mcm9 – DNA helicase MCM9 in Xenopus laevis [Q6NRM6]

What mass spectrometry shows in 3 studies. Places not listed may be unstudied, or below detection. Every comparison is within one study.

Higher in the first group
  sperm chromatin re-isolated from Xenopus laevis egg extract; UV-C irradiated DNA vs untreated DNA: 7x (n=4)
  chromatin-bound proteins from sperm chromatin incubated in Xenopus laevis egg extract; UV-C (2000 J/m2) treated vs untreated sperm chromatin, both in mock-depleted extract: quantified only in UV mock (n=4)

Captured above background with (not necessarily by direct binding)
  DNA-bead pull-downs from Xenopus laevis egg extract; DNA beads vs control: quantified only in DNA (n=4)